Title: uvrD, DNA 3'-5' helicase, Bordetella pertussis [Q7VRY2]

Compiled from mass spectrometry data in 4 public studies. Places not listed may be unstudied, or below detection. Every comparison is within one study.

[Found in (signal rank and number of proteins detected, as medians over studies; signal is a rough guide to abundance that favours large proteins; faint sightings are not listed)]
  cultured cells	rank 660 of 1500 (3 studies, 290 to 670)

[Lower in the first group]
  Bordetella pertussis Tohama I cultured in Steiner-Scholte medium | iron-depleted vs iron-replete medium, wild type | 1.8× (n=4)
  Bordetella pertussis Tohama I cultured in Steiner-Scholte medium | iron-depleted vs iron-replete medium, hfq mutant | 2.7× (n=4)
  Bordetella pertussis Tohama I bacterial cells grown in Stainer-Scholte medium | JN1 rplN 5'-UTR mutant vs wild type | 1.8× (n=3)